**LOC100812448 (GMP synthase [glutamine-hydrolyzing]), Glycine max**

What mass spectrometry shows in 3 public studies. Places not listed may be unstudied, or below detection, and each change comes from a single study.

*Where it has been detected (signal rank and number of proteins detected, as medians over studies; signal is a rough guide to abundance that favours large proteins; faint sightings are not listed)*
• leaf	rank 2000 of 7200 (1 study)
• radicle	rank 1900 of 3100 (1 study)
• alternative protein food	rank 2800 of 4300 (1 study)